Title: Proteome of primary human coronary artery smooth muscle cells in normal medium (1 to 212 of 3401)

Smooth muscle cells isolated from human coronary arteries were obtained commercially from male donors. They were kept in a standard serum-containing medium for 14 days and lysed whole for label-free proteomics. These cells served as the primary reference against which smooth muscle cells derived from induced pluripotent stem cells were compared.

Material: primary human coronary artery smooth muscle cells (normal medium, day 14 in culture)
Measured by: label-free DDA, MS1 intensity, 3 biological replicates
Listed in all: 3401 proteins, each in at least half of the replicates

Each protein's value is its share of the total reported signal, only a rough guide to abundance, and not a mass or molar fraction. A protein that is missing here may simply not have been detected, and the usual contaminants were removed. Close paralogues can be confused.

1. Vimentin (VIM) — 170000 ppm
2. Filamin-A (FLNA) — 24000 ppm
3. Myosin, heavy polypeptide 9, non-muscle, isoform CRA_a (MYH9) — 21000 ppm
4. Annexin (ANXA2) — 17000 ppm
5. Actin, alpha 2, smooth muscle, aorta (ACTA2) — 17000 ppm
6. Neuroblast differentiation-associated protein AHNAK (AHNAK) — 17000 ppm
7. Tubulin alpha chain (TUBA1C) — 12000 ppm
8. Annexin A5 (ANXA5) — 12000 ppm
9. Glyceraldehyde-3-phosphate dehydrogenase (GAPDH) — 11000 ppm
10. Pyruvate kinase (HEL-S-30) — 10000 ppm
11. Prelamin-A/C (LMNA) — 9900 ppm
12. cDNA, FLJ94921, highly similar to Homo sapiens prolyl endopeptidase (PREP), mRNA (B2RAH7) — 9500 ppm
13. Protein S100-A6 (S100A6) — 9200 ppm
14. Adenylate kinase 4, mitochondrial (AK4) — 9000 ppm
15. Transgelin (TAGLN) — 8500 ppm
16. Alpha-enolase (ENO1) — 8400 ppm
17. Epididymis secretory sperm binding protein Li 89n (HEL-S-89n) — 8300 ppm
18. Protein disulfide-isomerase (P4HB) — 8300 ppm
19. Heat shock protein beta-1 (HSPB1) — 7600 ppm
20. Caldesmon 1, isoform CRA_i (CALD1) — 7500 ppm
21. Myosin-10 (MYH10) — 7300 ppm
22. Fibronectin 1, isoform CRA_n (FN1) — 7100 ppm
23. Actinin, alpha 1, isoform CRA_a (ACTN1) — 7000 ppm
24. Fructose-bisphosphate aldolase (HEL-S-87p) — 6900 ppm
25. Elongation factor 1-alpha (Q53G85) — 6600 ppm
26. Annexin A1 (ANXA1) — 6600 ppm
27. L-lactate dehydrogenase A chain (LDHA) — 6400 ppm
28. Peptidyl-prolyl cis-trans isomerase (A8K486) — 6400 ppm
29. Epididymis luminal protein 33 (HEL-S-72p) — 6300 ppm
30. Plectin (PLEC) — 6200 ppm
31. Epididymis luminal protein 35 (HEL-S-125m) — 5200 ppm
32. Filamin-C (FLNC) — 5000 ppm
33. Heat shock protein 90kDa alpha (Cytosolic), class B member 1, isoform CRA_a (HSP90AB1) — 4600 ppm
34. Vinculin (VCL) — 4300 ppm
35. Profilin-1 (PFN1) — 4300 ppm
36. Talin-1 (TLN1) — 4300 ppm
37. Protein disulfide-isomerase (HEL-S-269) — 4100 ppm
38. Spectrin alpha chain, non-erythrocytic 1 (SPTAN1) — 4100 ppm
39. Epididymis luminal protein 2 (HEL2) — 4100 ppm
40. Peroxiredoxin-1 (PRDX1) — 4100 ppm
41. Serpin H1 (SERPINH1) — 4100 ppm
42. Ubiquitin carboxyl-terminal hydrolase (HEL-117) — 4100 ppm
43. Dihydropyrimidinase-related protein 2 (DPYSL2) — 4100 ppm
44. Peptidyl-prolyl cis-trans isomerase B (PPIB) — 4000 ppm
45. Tubulin beta chain (TUBB) — 4000 ppm
46. Phosphoglycerate kinase (HEL-S-68p) — 3900 ppm
47. Protein S100 (HEL-S-43) — 3900 ppm
48. Triosephosphate isomerase (TPI1) — 3800 ppm
49. Calreticulin, isoform CRA_b (HEL-S-99n) — 3500 ppm
50. Plastin-3 (PLS3) — 3400 ppm
51. Myosin regulatory light chain 12A (MYL12A) — 3300 ppm
52. Galectin-1 (LGALS1) — 3300 ppm
53. Spectrin beta chain (SPTBN1) — 3200 ppm
54. Actinin alpha 4 isoform 1 (ACTN4) — 3100 ppm
55. Cathepsin D (CTSD) — 3100 ppm
56. Moesin (MSN) — 3000 ppm
57. Elongation factor 2 (EEF2) — 3000 ppm
58. Annexin (ANXA6) — 2900 ppm
59. Beta tropomyosin isoform (TPM2) — 2900 ppm
60. Clathrin heavy chain (CLTC) — 2900 ppm
61. cDNA FLJ90381 fis, clone NT2RP2005035, highly similar to Calumenin (B3KQF5) — 2800 ppm
62. Epididymis luminal protein 112 (RPS27A) — 2800 ppm
63. Cytoskeleton-associated protein 4, isoform CRA_c (CKAP4) — 2700 ppm
64. Superoxide dismutase [Mn], mitochondrial (SOD2) — 2600 ppm
65. Epididymis luminal protein 4 (YWHAZ) — 2600 ppm
66. Thioredoxin (TXN) — 2600 ppm
67. Myoferlin (MYOF) — 2500 ppm
68. ATP synthase subunit beta (HEL-S-271) — 2500 ppm
69. Calmodulin-2 (CALM2) — 2500 ppm
70. Cofilin-1 (CFL1) — 2400 ppm
71. S100 calcium binding protein A10 (Annexin II ligand, calpactin I, light polypeptide (P11)), isoform CRA_b (S100A10) — 2300 ppm
72. HCG1991735, isoform CRA_a (hCG_1991735) — 2300 ppm
73. Alpha-crystallin B chain (CRYAB) — 2200 ppm
74. Cytoplasmic dynein 1 heavy chain 1 (DYNC1H1) — 2200 ppm
75. Tropomyosin alpha-4 chain (TPM4) — 2200 ppm
76. Collagen alpha-1(I) chain (COL1A1) — 2100 ppm
77. Heat shock protein beta-6 (HSPB6) — 2100 ppm
78. Transgelin-2 (TAGLN2) — 2100 ppm
79. Dipeptidyl peptidase 4 (DPP4) — 2000 ppm
80. Transketolase (TKT) — 2000 ppm
81. Protein AHNAK2 (AHNAK2) — 1900 ppm
82. L-lactate dehydrogenase B chain (LDHB) — 1900 ppm
83. Heat shock 60kDa protein 1 (Chaperonin), isoform CRA_a (HSPD1) — 1900 ppm
84. Microtubule-associated protein 1B, isoform CRA_b (MAP1B) — 1900 ppm
85. Epididymis luminal secretory protein 52 (EL52) — 1800 ppm
86. Caveolae-associated protein 1 (CAVIN1) — 1800 ppm
87. Adenylyl cyclase-associated protein (CAP1) — 1800 ppm
88. Aminopeptidase (Q59E93) — 1800 ppm
89. Scavenger receptor class B, member 2, isoform CRA_a (SCARB2) — 1800 ppm
90. LIM and SH3 domain protein 1 (LASP1) — 1800 ppm
91. Lysosomal-associated membrane protein 1, isoform CRA_a (LAMP1) — 1800 ppm
92. Major vault protein isoform A (MVP) — 1800 ppm
93. Signal transducer and activator of transcription 1-alpha/beta (STAT1) — 1800 ppm
94. Transitional endoplasmic reticulum ATPase (VCP) — 1800 ppm
95. Gelsolin (GSN) — 1800 ppm
96. Glucose-6-phosphate isomerase (GPI) — 1700 ppm
97. p180/ribosome receptor (RRBP1) — 1700 ppm
98. Filamin-B (FLNB) — 1700 ppm
99. ATP synthase F(1) complex subunit alpha, mitochondrial (ATP5F1A) — 1700 ppm
100. cDNA, FLJ95508, highly similar to Homo sapiens 5'-nucleotidase, ecto (CD73) (NT5E), mRNA (B2RBH2) — 1700 ppm
101. Calnexin (CANX) — 1600 ppm
102. Reticulon-4 (RTN4) — 1600 ppm
103. Cathepsin B, isoform CRA_a (CTSB) — 1600 ppm
104. Nucleoside diphosphate kinase (NME1-NME2) — 1600 ppm
105. Peroxiredoxin-4 (PRDX4) — 1500 ppm
106. Histone H2B (B4DR52) — 1500 ppm
107. Stress-70 protein, mitochondrial (HSPA9) — 1500 ppm
108. Fibulin-1 (FBLN1) — 1500 ppm
109. Epididymis secretory protein Li 22 (HEL-S-22) — 1500 ppm
110. Reticulocalbin-1 (RCN1) — 1500 ppm
111. Ferritin (FTH1) — 1400 ppm
112. Phosphoglycerate mutase (PGAM1) — 1400 ppm
113. Ribonuclease inhibitor (RNH1) — 1300 ppm
114. NNMT protein (NNMT) — 1300 ppm
115. Integrin beta-1 (ITGB1) — 1300 ppm
116. LIM and cysteine-rich domains protein 1 (LMCD1) — 1300 ppm
117. Nucleolin, isoform CRA_b (NCL) — 1300 ppm
118. Superoxide dismutase [Cu-Zn] (SOD1) — 1300 ppm
119. Peptidyl-prolyl cis-trans isomerase FKBP10 (FKBP10) — 1200 ppm
120. Phospholipase A2 (A8K2S1) — 1200 ppm
121. Calponin-3 (CNN3) — 1200 ppm
122. Chloride intracellular channel protein (CLIC4) — 1200 ppm
123. Rab GDP dissociation inhibitor (B4DLV7) — 1200 ppm
124. Elongation factor 1-gamma (EEF1G) — 1200 ppm
125. Tyrosine 3-monooxygenase/tryptophan 5-monooxygenase activation protein, eta polypeptide, isoform CRA_b (YWHAH) — 1200 ppm
126. Testicular secretory protein Li 7 (A0A140VK07) — 1200 ppm
127. Collagen type I alpha 2 isoform 1 (COL1A2) — 1200 ppm
128. Nucleophosmin (NPM1) — 1100 ppm
129. Lamin-B2 (LMNB2) — 1100 ppm
130. Caveolin (CAV1) — 1100 ppm
131. Thioredoxin reductase 1, cytoplasmic (TXNRD1) — 1100 ppm
132. Epididymis secretory protein Li 34 (HEL-S-34) — 1100 ppm
133. High density lipoprotein binding protein (Vigilin), isoform CRA_a (HDLBP) — 1100 ppm
134. cDNA FLJ56293, highly similar to Transmembrane glycoprotein NMB (B4E3D4) — 1100 ppm
135. Peroxiredoxin-5, mitochondrial (PRDX5) — 1100 ppm
136. Eukaryotic translation initiation factor 5A-1 (EIF5A) — 1100 ppm
137. cDNA FLJ61290, highly similar to Neutral alpha-glucosidase AB (B4DJ30) — 1000 ppm
138. 14-3-3 protein gamma (YWHAG) — 1000 ppm
139. Malate dehydrogenase (MDH2) — 1000 ppm
140. Fatty acid synthase (FASN) — 1000 ppm
141. Prolow-density lipoprotein receptor-related protein 1 (LRP1) — 1000 ppm
142. Protein disulfide-isomerase A6 (PDIA6) — 1000 ppm
143. Protein disulfide-isomerase A4 (ERP70) — 1000 ppm
144. Microtubule-associated protein (MAP4) — 1000 ppm
145. UDP-glucose 6-dehydrogenase (UGDH) — 990 ppm
146. Tropomyosin 1 (Alpha) isoform 4 (TPM1) — 980 ppm
147. ARP3 actin-related protein 3 homolog (Yeast), isoform CRA_a (ACTR3) — 980 ppm
148. Prolyl endopeptidase FAP (FAP) — 970 ppm
149. Heat shock 70 kDa protein 1B (HSPA1B) — 970 ppm
150. Serpin peptidase inhibitor, clade E (Nexin, plasminogen activator inhibitor type 1), member 2, isoform CRA_b (SERPINE2) — 970 ppm
151. Thrombospondin-1 (THBS1) — 960 ppm
152. Chaperonin containing TCP1, subunit 2 (Beta), isoform CRA_b (HEL-S-100n) — 940 ppm
153. Dolichyl-diphosphooligosaccharide--protein glycosyltransferase subunit 1 (RPN1) — 920 ppm
154. Non-selective voltage-gated ion channel VDAC1 (VDAC1) — 920 ppm
155. Large ribosomal subunit protein P2 (RPLP2) — 910 ppm
156. NADH-cytochrome b5 reductase 3 (CYB5R3) — 900 ppm
157. Ras-related protein Rab-7a (RAB7A) — 900 ppm
158. 14-3-3 protein beta/alpha (YWHAB) — 890 ppm
159. Perilipin-3 (PLIN3) — 890 ppm
160. D-3-phosphoglycerate dehydrogenase (PHGDH) — 880 ppm
161. Elongation factor 1-delta (EEF1D) — 870 ppm
162. Src substrate cortactin (CTTN) — 860 ppm
163. Prolyl 4-hydroxylase subunit alpha-1 (P4HA1) — 860 ppm
164. Septin-2 (SEPTIN2) — 860 ppm
165. Ubiquitin-like modifier-activating enzyme 1 (UBA1) — 850 ppm
166. CD44 antigen (CD44) — 840 ppm
167. Peroxiredoxin-6 (PRDX6) — 840 ppm
168. Heterogeneous nuclear ribonucleoproteins A2/B1 (HNRNPA2B1) — 840 ppm
169. cDNA, FLJ94267, highly similar to Homo sapiens glutathione S-transferase omega 1 (GSTO1), mRNA (B2R983) — 820 ppm
170. SH3 domain binding glutamic acid-rich protein like 3, isoform CRA_a (SH3BGRL3) — 820 ppm
171. Heterogeneous nuclear ribonucleoprotein K, isoform CRA_d (HNRPK) — 820 ppm
172. A-kinase anchor protein 12 (AKAP12) — 810 ppm
173. Isocitrate dehydrogenase [NADP] cytoplasmic (IDH1) — 800 ppm
174. ADP-ribosylation factor 4 (ARF4) — 790 ppm
175. EH-domain containing 2, isoform CRA_a (EHD2) — 790 ppm
176. Vesicle amine transport protein 1 homolog (T californica), isoform CRA_a (VAT1) — 790 ppm
177. F-actin-capping protein subunit alpha-1 (CAPZA1) — 780 ppm
178. 40S ribosomal protein SA (RPSA) — 780 ppm
179. AP complex subunit beta (AP2B1) — 780 ppm
180. Peroxiredoxin-2 (PRDX2) — 770 ppm
181. Capping protein (Actin filament) muscle Z-line, beta, isoform CRA_d (CAPZB) — 770 ppm
182. Galectin (Q59FR8) — 770 ppm
183. Cysteine and glycine-rich protein 1 (CSRP1) — 760 ppm
184. Vesicle-trafficking protein SEC22b (SEC22B) — 760 ppm
185. Small ribosomal subunit protein uS3 (RPS3) — 760 ppm
186. Malate dehydrogenase, cytoplasmic (MDH1) — 750 ppm
187. Tubulin beta-6 chain (TUBB6) — 730 ppm
188. T-complex protein 1 subunit theta (CCT8) — 730 ppm
189. 60S ribosomal protein L6 (Q9HBB3) — 720 ppm
190. LMO7b (A0A1P7ZIM8) — 720 ppm
191. ITGAV protein (ITGAV) — 710 ppm
192. Glucose-6-phosphate 1-dehydrogenase (G6PD) — 710 ppm
193. T-complex protein 1 subunit epsilon (HEL-S-69) — 710 ppm
194. Phosphoglucomutase-1 (PGM1) — 710 ppm
195. Alanine--tRNA ligase, cytoplasmic (AARS1) — 710 ppm
196. cDNA, FLJ94640, highly similar to Homo sapiens keratin 18 (KRT18), mRNA (B2RA03) — 710 ppm
197. Voltage-dependent anion channel 2, isoform CRA_a (VDAC2) — 700 ppm
198. Tropomyosin 3 isoform 1 (TPM3) — 700 ppm
199. Sodium/potassium-transporting ATPase subunit alpha-1 (ATP1A1) — 700 ppm
200. 14-3-3 protein theta (YWHAQ) — 700 ppm
201. V-type proton ATPase catalytic subunit A (ATP6V1A) — 700 ppm
202. Protein-glutamine gamma-glutamyltransferase 2 (TGM2) — 700 ppm
203. Epididymis secretory sperm binding protein Li 67p (HEL-S-67p) — 700 ppm
204. Small ribosomal subunit protein uS5 (RPS2) — 690 ppm
205. Phosphoserine aminotransferase (B4DHQ3) — 690 ppm
206. Serine/threonine-protein phosphatase (A0A140VJS9) — 690 ppm
207. Septin-11 (SEPT11) — 680 ppm
208. H.sapiens ras-related Hrab1A protein (RAB1A) — 680 ppm
209. Thioredoxin-dependent peroxide reductase, mitochondrial (PRDX3) — 680 ppm
210. Protein transport protein Sec31A (SEC31A) — 680 ppm
211. Collagen, type VI, alpha 3 (COL6A3) — 670 ppm
212. Aldo-keto reductase family 1 member C3 (AKR1C3) — 670 ppm

Vimentin stands far above everything else, with filamin-A, non-muscle myosin IIA, annexins and smooth muscle alpha-actin next, a cytoskeleton-heavy profile typical of cultured, proliferative smooth muscle cells. Contractile markers such as transgelin and caldesmon are high, alongside glycolytic enzymes and ER chaperones such as protein disulfide-isomerase and serpin H1, which reflects active collagen synthesis.